# SEC26 (Coatomer subunit beta) in Saccharomyces cerevisiae

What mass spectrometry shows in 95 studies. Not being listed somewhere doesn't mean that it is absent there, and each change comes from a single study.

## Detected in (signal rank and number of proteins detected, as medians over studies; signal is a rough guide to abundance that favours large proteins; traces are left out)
cultured cells  no. 460 of 3000 (84 studies, middle half 360 to 680)
meiotic cells  no. 470 of 2600 (1 study)
colonies  no. 730 of 2500 (1 study)

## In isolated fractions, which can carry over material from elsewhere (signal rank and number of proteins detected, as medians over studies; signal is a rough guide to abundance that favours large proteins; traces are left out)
cultured cells, ribosomes  no. 170 of 1900 (1 study)
cultured cells, nucleus  no. 350 of 3400 (1 study)
cultured cells, insoluble fraction  no. 340 of 3000 (2 studies, 280 to 390)
cultured cells, ER membranes, Elo3 immunoisolation  no. 320 of 2100 (1 study)
cultured cells, soluble fraction  no. 390 of 2700 (3 studies, 370 to 590)
cultured cells, carbonate-washed membranes  no. 410 of 2900 (1 study)
cultured cells, crude membranes  no. 490 of 3500 (1 study)
cultured cells, chromatin  no. 550 of 4300 (2 studies, 540 to 560)
cultured cells, ER membranes, Rtn1 immunoisolation  no. 360 of 1600 (1 study)
cultured cells, vacuoles  no. 320 of 1200 (1 study)
cultured cells, cytosol  no. 500 of 2600 (1 study)
cultured cells, 24,000 g pellet  no. 590 of 3400 (1 study)
cultured cells, 78,000 g pellet  no. 570 of 2800 (1 study)
cultured cells, mitochondria  no. 680 of 3500 (2 studies, 190 to 1200)
cultured cells, 12,000 g pellet  no. 840 of 3600 (1 study)
cultured cells, 1,000 g pellet  no. 1000 of 3900 (1 study)

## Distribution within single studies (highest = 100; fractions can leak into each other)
fractions of cultured cells: ER membranes, Rtn1 immunoisolation 100, whole 69, carbonate-washed membranes 48, crude membranes 40
fractions of cultured cells: cytosol 100, 24,000 g pellet 77, 78,000 g pellet 67, 1,000 g pellet 60, down to 6,000 g pellet 45

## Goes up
Zeocin vs untreated, in wild-type cells, in chromatin fraction of alpha-factor G1-arrested Saccharomyces cerevisiae cells: 1.3× (n=3)
42 °C for 60 min vs 25 °C, Hsf1-depleted Msn2/4-deleted cells, in Saccharomyces cerevisiae cells: 1.6× (n=3)
37 °C for 60 min vs 25 °C, Hsf1-depleted Msn2/4-deleted cells, in Saccharomyces cerevisiae cells: 2× (n=3)
Hsf1 depletion with Msn2/Msn4 deletion vs wild type, at 37 °C for 60 min, in Saccharomyces cerevisiae cells: 2.3× (n=3)

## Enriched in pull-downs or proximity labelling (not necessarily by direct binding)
wild-type uS5-FTP pull-down vs FTP alone, in FTP affinity purifications from Saccharomyces cerevisiae cells: quantified only in uS5 wild type (n=4)
Phb2-FLAG pull-down vs untagged wild-type control, LDS elution, in anti-FLAG pull-downs from lysed mitochondria of Saccharomyces cerevisiae: quantified only in Phb2-FLAG (n=3)

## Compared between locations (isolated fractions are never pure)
Elo3-isolated ER membranes vs whole cell lysate, in Saccharomyces cerevisiae cells expressing Elo3 bait grown in SCD complete medium: 1.7× higher (n=3)
Rtn1-isolated ER membranes vs whole cell lysate, in Saccharomyces cerevisiae cells expressing Rtn1 bait grown in SCD complete medium: 1.6× higher (n=3)

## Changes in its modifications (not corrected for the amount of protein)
T895 phosphorylation (P41810): rapamycin for 1 h vs untreated, in npr1 deletion cells, in Saccharomyces cerevisiae cells grown in synthetic dextrose complete medium: 1.6× higher (n=3)
T895 phosphorylation (P41810): nitrogen starvation vs exponential growth, wild type, in Saccharomyces cerevisiae wild-type cells grown in synthetic dextrose complete medium: 2× lower (n=6)